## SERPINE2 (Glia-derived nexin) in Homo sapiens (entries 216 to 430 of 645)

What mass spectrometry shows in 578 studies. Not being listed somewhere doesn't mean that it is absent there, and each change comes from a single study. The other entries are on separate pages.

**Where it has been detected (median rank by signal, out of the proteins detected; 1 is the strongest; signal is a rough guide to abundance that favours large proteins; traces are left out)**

iPSC-derived astrocytes | no. 3400 of 6900 (2 studies, 3000 to 3800)
colorectal tumor | no. 3600 of 8000 (2 studies, 3300 to 4000)
Ewing sarcoma xenograft tumors (Homo sapiens with Mus musculus) | no. 3000 of 5600 (1 study)
anterior lens capsule | no. 3000 of 5500 (1 study)
HepG2 cells | no. 3700 of 8200 (5 studies, 3200 to 4600)
induced pluripotent stem cells | no. 3600 of 7500 (10 studies, middle half 3100 to 4000)
AC16 cells (Homo sapiens with Severe acute respiratory syndrome coronavirus 2) | no. 2700 of 4400 (1 study)
bronchial epithelial cells (Homo sapiens with Severe acute respiratory syndrome coronavirus 2) | no. 3000 of 5400 (1 study)
brain organoids (Homo sapiens with Oropouche virus) | no. 3000 of 5200 (1 study)
right atrium | no. 3000 of 5300 (1 study)
temporal cortex | no. 2900 of 4800 (2 studies)
HT-1080 cells | no. 3400 of 6600 (4 studies, 2400 to 4400)
pancreas | no. 3400 of 6300 (2 studies, 3200 to 3600)
temporal artery | no. 2800 of 4200 (1 study)
blood outgrowth endothelial cells | no. 3900 of 8300 (1 study)
HEK293 cells | no. 3800 of 8100 (3 studies, 2100 to 6000)
cerebral organoids | no. 3300 of 6100 (5 studies, 2000 to 3800)
IMR-90 cells | no. 3700 of 7500 (1 study)
dentate gyrus | no. 3000 of 4900 (1 study)
telencephalic organoids | no. 3300 of 5900 (1 study)
skin tumor | no. 3500 of 6500 (1 study)
entorhinal cortex | no. 3000 of 4800 (1 study)
cortical organoids | no. 3400 of 6100 (1 study)
SU.86.86 cells | no. 4000 of 7900 (1 study)
OKF6/TERT1 cells | no. 2900 of 4100 (1 study)
synovial membrane | no. 3800 of 7000 (1 study)
LGG275 astrocytoma cells | no. 3300 of 5300 (1 study)
SUM159PT cells | no. 3400 of 5400 (2 studies, 3300 to 3500)
gastric cancer cell lines | no. 4000 of 7500 (1 study)
breast tumor | no. 3500 of 5400 (2 studies, 2200 to 4700)
KYSE-270 cells | no. 4300 of 8300 (1 study)
medulloblastoma | no. 4300 of 8200 (1 study)
A-498 cells | no. 4100 of 7400 (1 study)
iPSC-derived macrophages | no. 4500 of 9100 (1 study)
HT-29 cells | no. 4100 of 7500 (1 study)
HUVEC | no. 4200 of 7700 (2 studies, 3400 to 4900)
A673 cells | no. 3700 of 5900 (2 studies, 3400 to 4000)
medulloblastoma tumor | no. 4300 of 8300 (1 study)
retinal pigment epithelium | no. 4000 of 7100 (1 study)
adrenal gland | no. 3800 of 6300 (1 study)
HCT116 cells | no. 4100 of 7100 (10 studies, middle half 3600 to 4200)
breast | no. 4000 of 6600 (2 studies, 3900 to 4000)
iPSC-derived myoblasts | no. 3700 of 5700 (1 study)
K029A cells | no. 4000 of 6600 (1 study)
pancreatic islets | no. 4100 of 6900 (1 study)
iPSC-derived midbrain progenitor cells | no. 4100 of 6700 (1 study)
jejunal mucosa | no. 4000 of 6400 (1 study)
SKOV3-IP1 cells | no. 4000 of 6300 (1 study)
blastocyst | no. 3900 of 5800 (1 study)
metastatic pancreatic ductal adenocarcinoma tumor | no. 4300 of 7000 (1 study)
U2OS cells | no. 4800 of 8700 (3 studies, 3100 to 5900)
A549 cells (Homo sapiens with Influenza A virus) | no. 4900 of 8800 (2 studies, 4800 to 5000)
iPSC-derived neural cells | no. 4700 of 8300 (1 study)
MEL202 R625G-DEG cells | no. 4700 of 7900 (1 study)
BJ-5ta cells | no. 4200 of 6400 (1 study)
cancer cell lines | no. 4300 of 6600 (1 study)
hTERT RPE-1 cells | no. 4500 of 7100 (1 study)
lung tumor | no. 4300 of 6600 (3 studies, 2000 to 4700)
exocrine pancreas parenchyma | no. 4100 of 5900 (1 study)
LS1034 cells | no. 4800 of 7900 (1 study)
NALM-6 cells | no. 4900 of 8100 (1 study)
NCI-H929 cells | no. 5000 of 8500 (1 study)
Calu-3 cells (Homo sapiens with Severe acute respiratory syndrome coronavirus 2) | no. 4700 of 7500 (2 studies, 4600 to 4900)
LS180 cells | no. 5700 of 11000 (1 study)
skin organoid epidermis | no. 4700 of 7100 (1 study)
HMC3 cells | no. 5000 of 8200 (1 study)
Huh7 cells | no. 5700 of 9800 (3 studies, 3700 to 6700)
D283 Med cells | no. 5700 of 9600 (1 study)
head and neck squamous cell carcinoma tumor | no. 5700 of 9200 (1 study)
SK-MEL-147 cells | no. 5400 of 8000 (1 study)
LPS141 cells | no. 5600 of 8200 (1 study)
cardiac endothelial cells | no. 5700 of 8400 (1 study)
Merkel cell carcinoma xenograft tumor (Homo sapiens with Mus musculus) | no. 7500 of 11000 (1 study)

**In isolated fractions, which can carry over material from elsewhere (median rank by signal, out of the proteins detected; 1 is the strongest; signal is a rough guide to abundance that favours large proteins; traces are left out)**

LoVo cells, extracellular vesicles | no. 8 of 2000 (1 study)
LN-229 cells, culture medium | no. 3 of 200 (1 study)
amniotic mesenchymal stem cells, culture medium | no. 11 of 970 (1 study)
ASC52telo cells, extracellular vesicles | no. 23 of 3700 (1 study)
PC-9 cells, culture medium | no. 4 of 110 (1 study)
LoVo cells, culture medium | no. 18 of 2100 (1 study)
AsPC-1 cells, culture medium | no. 22 of 1300 (1 study)
IGR37 cells, insoluble secretome fraction | no. 13 of 420 (1 study)
bone marrow mesenchymal stem cells, culture medium | no. 21 of 870 (1 study)
mesenchymal stromal cells, extracellular vesicles | no. 42 of 2200 (1 study)
amniotic fluid, extracellular vesicles | no. 53 of 3400 (3 studies, 33 to 120)
cancer-associated fibroblasts, culture medium | no. 62 of 4100 (1 study)
HEK293T cells, culture medium | no. 40 of 1600 (1 study)
WI-26 fibroblasts, culture medium | no. 51 of 2000 (1 study)
adipose-derived mesenchymal stromal cells, culture medium | no. 34 of 870 (4 studies, 13 to 190)
placenta, culture medium | no. 23 of 360 (1 study)
engineered vascular tissue, soluble extract | no. 110 of 8100 (1 study)
HS-5 cells, culture medium | no. 59 of 1900 (1 study)
breast fibroblasts, extracellular vesicles | no. 52 of 1100 (1 study)
skin fibroblasts, extracellular vesicles | no. 35 of 520 (1 study)
adipocytes, culture medium | no. 65 of 1600 (1 study)
stem cells from human exfoliated deciduous teeth, culture medium | no. 80 of 2100 (1 study)
dermal fibroblasts, culture medium | no. 42 of 540 (3 studies, 23 to 44)
lung cancer cell lines, culture medium | no. 120 of 4100 (1 study)
DiFi cells, extracellular nanoparticles | no. 68 of 1300 (1 study)
SW1573 cells, culture medium | no. 59 of 970 (1 study)
A549 cells, culture medium | no. 74 of 1400 (3 studies, 61 to 93)
engineered vascular tissue, ECM-enriched extract (guanidine) | no. 180 of 7800 (1 study)
dental pulp stem cells, culture medium | no. 99 of 2300 (1 study)
colorectal cancer organoids, culture medium | no. 130 of 3700 (1 study)
articular cartilage explants, culture medium | no. 45 of 460 (1 study)
HBEC3-KT cells, culture medium | no. 47 of 460 (1 study)
keratinocytes, culture medium | no. 82 of 1400 (2 studies, 23 to 140)
3D bone model, culture medium | no. 110 of 2300 (1 study)
mesenchymal stromal cells, culture medium | no. 30 of 150 (1 study)
bone marrow mesenchymal stromal cells, culture medium | no. 82 of 1100 (2 studies, 78 to 85)
IMR-90 cells, culture medium | no. 41 of 270 (1 study)
HCT116 cells, culture medium | no. 120 of 2400 (2 studies, 72 to 170)
induced pluripotent stem cells, culture medium | no. 100 of 1600 (1 study)
cancer-associated myofibroblasts, culture medium | no. 84 of 1000 (1 study)
1411H cells, culture medium | no. 84 of 990 (1 study)
cerebral organoids, extracellular vesicles | no. 97 of 1300 (1 study)
aortic valve, extracellular vesicles | no. 82 of 900 (1 study)
amniotic epithelial cells, culture medium | no. 84 of 890 (1 study)
hBMSC-TERT cells, culture medium | no. 38 of 180 (1 study)
hTERT-RPE1 cells, culture medium | no. 70 of 540 (1 study)
fibroblasts, culture medium | no. 62 of 400 (1 study)
colorectal cancer cell lines, culture medium | no. 200 of 4100 (1 study)
osteochondral explant culture medium, culture medium | no. 67 of 450 (1 study)
LS1034 cells, culture medium | no. 240 of 5700 (1 study)
MDA-MB-231 cells, perchloric acid-soluble fraction | no. 81 of 540 (1 study)
HBEC34-KT cells, culture medium | no. 130 of 1400 (1 study)
MIA PaCa-2 cells, culture medium | no. 120 of 1100 (1 study)
HUVEC, culture medium | no. 200 of 3100 (1 study)
aortic valve, core matrisome extract | no. 100 of 740 (1 study)
H1650 cells, culture medium | no. 100 of 730 (1 study)
iPSC-derived astrocytes, culture medium | no. 220 of 3100 (1 study)
H522 cells, culture medium | no. 140 of 1300 (1 study)
RPE-1 cells, culture medium | no. 85 of 410 (1 study)
platelets, secretome | no. 180 of 1900 (1 study)
MHCC97L cells, extracellular vesicles | no. 160 of 1500 (1 study)
COLO 205 cells, culture medium | no. 210 of 2200 (1 study)
pancreatic cancer cell lines, culture medium | no. 310 of 4100 (1 study)
cardiac progenitor cells, extracellular vesicles | no. 160 of 1100 (1 study)
H1975 cells, culture medium | no. 120 of 640 (1 study)
MDA-MB-231 cells, culture medium | no. 260 of 2700 (3 studies, 77 to 660)
Kelly cells, culture medium | no. 130 of 690 (1 study)
NB-19 cells, culture medium | no. 140 of 750 (1 study)
Expi293F cells, extracellular vesicles | no. 270 of 2900 (1 study)
A549 cells, late endosomes (Homo sapiens with Influenza A virus) | no. 440 of 7200 (1 study)
glioblastoma cells, culture medium | no. 250 of 2300 (2 studies)
adipose-derived stem cells, culture medium | no. 140 of 700 (1 study)
PANC-1 cells, culture medium | no. 190 of 1200 (1 study)
cerebrospinal fluid, extracellular vesicles | no. 210 of 1300 (1 study)
HCT116 cells, extracellular vesicles | no. 250 of 1800 (1 study)
HFFF-TERT fibroblasts, cell surface | no. 270 of 1900 (2 studies, 120 to 430)
N/TERT keratinocytes, culture medium | no. 170 of 740 (1 study)
LN-308 cells, culture medium | no. 210 of 1100 (1 study)
iPSC-derived cardiomyocytes, culture medium | no. 260 of 1500 (1 study)
HF-TERT fibroblasts, cell surface (Homo sapiens with human cytomegalovirus) | no. 290 of 1700 (1 study)
mesenchymal stem cells, culture medium | no. 220 of 950 (1 study)
IMR-90 cells, lysosomes | no. 260 of 1300 (1 study)
fibroblasts, organelles (Homo sapiens with Murine respirovirus) | no. 590 of 6700 (1 study)
pancreatic stellate cells, culture medium | no. 330 of 2100 (1 study)
carotid atherosclerotic plaque, extracellular vesicles | no. 240 of 1100 (1 study)
amniotic fluid, depleted of abundant proteins (Homo sapiens with Human cytomegalovirus) | no. 230 of 960 (1 study)
fibroblasts, mitochondria | no. 360 of 2300 (1 study)
786-O cells, extracellular vesicles | no. 200 of 690 (1 study)
MHCCLM3 cells, extracellular vesicles | no. 300 of 1500 (1 study)
cerebrospinal fluid, bead-enriched fraction | no. 310 of 1500 (1 study)
endothelial cells, extracellular vesicles | no. 290 of 1100 (1 study)
iPSC-derived cardiac fibroblast matrix, decellularized extracellular matrix | no. 670 of 5700 (1 study)
A549 cells, early endosomes (Homo sapiens with Influenza A virus) | no. 790 of 7400 (1 study)
neuroblastoma tumoroids, culture medium | no. 330 of 1200 (1 study)
HEK293 cells, culture medium | no. 490 of 2500 (1 study)
fibroblasts, organelles | no. 800 of 6700 (1 study)
dermal fibroblasts, extracellular matrix | no. 370 of 1400 (1 study)
metastatic melanoma tissue, extracellular vesicles | no. 770 of 6000 (1 study)
SW480 cells, culture medium | no. 720 of 5100 (1 study)
HEK293T cells, lysosomes | no. 510 of 2600 (1 study)
virions (Human betaherpesvirus 5 with Homo sapiens) | no. 490 of 2300 (2 studies, 440 to 540)
myotubes, culture medium | no. 520 of 2500 (1 study)
H2228 cells, culture medium | no. 400 of 1300 (1 study)
trophectoderm stem cells, extracellular vesicles | no. 520 of 2300 (1 study)
aorta, heparin cation exchange peak | no. 490 of 1900 (1 study)
HEK293T cells, extracellular vesicles | no. 680 of 3400 (2 studies, 670 to 680)
HT-29 cells, culture medium | no. 550 of 2200 (1 study)
nasal epithelial cells, mucus | no. 760 of 4000 (1 study)
Man-13 embryonic stem cells, culture medium | no. 580 of 2300 (1 study)
BxPC-3 cells, culture medium | no. 700 of 2600 (1 study)
cerebral cortex, microvessels | no. 1200 of 6100 (1 study)
bronchial epithelial cells, mucus | no. 970 of 4000 (1 study)
LNCaP cells, extracellular vesicles | no. 970 of 3800 (1 study)

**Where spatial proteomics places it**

lysosome (UniProt gives secreted and extracellular space) | MRC-5 cells, HFFF2 cells, fibroblasts, SGBS preadipocytes, A549 cells
plasma membrane | HCC827 cells, U251 cells, HEK293 cells

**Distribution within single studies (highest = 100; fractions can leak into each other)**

skin cancer cell lines 100, central nervous system cancer cell lines 63, thyroid cancer cells 38, bone cancer cell lines 31, down to biliary tract cancer cell lines 5
BT-549 cells 100, HCC1569 cells 19, HCC1187 cells 15, SK-BR-3 cells 12, down to LCC2 cells 11
MDA-MB-157 cells 100, HCC38 cells 54, SUM149PT cells 45, HCC1143 cells 44, down to MCF7 cells 15
hepatic stellate cells 100, hepatocytes 1
foreskin fibroblasts 100, embryoid bodies 18, induced pluripotent stem cells 14
foreskin fibroblasts 100, embryoid bodies 17, embryonic stem cells 17
foreskin fibroblasts 100, embryonic stem cells 24, embryoid bodies 20
SK-MEL-1 cells 100, A375 cells 92, SK-MEL-3 cells 90, RPMI-7951 cells 56, down to G-361 cells 39
TALL-104 cells 100, MOLT-16 cells 75, CCRF-HSB-2 cells 51, NALM-6 cells 32, down to COG-LL-332h cells 3
foreskin fibroblasts 100, 2102Ep cells 56
iPSC-derived endothelial cells 100, induced pluripotent stem cells 39, HUVEC 28
fractions of trophectoderm stem cells: extracellular vesicles 100, nanovesicles 15, whole 5
white adipose tissue 100, stromal vascular fraction 4
HCT116 cells 100, RPE1 cells 85, U2OS cells 63, HEK293T cells 20
SNU-182 cells 100, SNU-387 cells 71, HuH-6 cells 31, HepG2 cells 28, down to HLE cells 1
SK-MEL-2 cells 100, SK-MEL-147 cells 17, LPS141 cells 17, BLM cells 13
cancer-associated fibroblasts culture medium 100, lung cancer cell lines culture medium 63, pancreatic cancer cell lines culture medium 31, colorectal cancer cell lines culture medium 30
AsPC-1 cells 100, HPAC cells 33, SW1990 cells 6
SNU-182 cells 100, SNU-387 cells 70, Huh-6 cells 31, HepG2 cells 28, down to HLE cells 1
NCI-H1437 cells culture medium 100, NCI-H1975 cells culture medium 9, NCI-H23 cells culture medium 3
GIN8 cells 100, GIN31 cells 29, GIN28 cells 19
GIN8 cells membranes 100, GIN31 cells membranes 25, GIN28 cells membranes 12
JHOC-5 cells 100, SK-OV-3 cells 53, CaOV3 cells 29, OVSAHO cells 27
fractions of aorta: heparin cation exchange peak 100, whole extract 20, anion exchange late peak 15
fractions of MDA-MB-231 cells: small extracellular vesicles 100, blebbisomes 49, motile vesicles 37, large extracellular vesicles 28

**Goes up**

human 1BR3-hTERT immortalized fibroblasts; 6 Gy irradiation (48 h) vs untreated, in PBRM1 knockout cells: 2.9-fold (n=2)
human A375 melanoma cells; tunicamycin vs untreated, in parental cells: 19-fold (n=3, technical repeats)